**Chlamydomonas reinhardtii CHLRE_01g016050v5 – MPN domain-containing protein**

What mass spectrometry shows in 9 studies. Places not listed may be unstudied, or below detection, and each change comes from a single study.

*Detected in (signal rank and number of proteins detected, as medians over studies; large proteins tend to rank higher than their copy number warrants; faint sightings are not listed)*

* cultured cells — #770 of 3400 (7 studies, 580 to 2800)

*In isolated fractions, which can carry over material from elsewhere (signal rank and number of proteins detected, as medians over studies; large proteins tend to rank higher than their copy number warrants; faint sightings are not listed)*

* cultured cells, membranes — #240 of 1800 (1 study)
* cultured cells, extracellular vesicles — #290 of 1400 (1 study)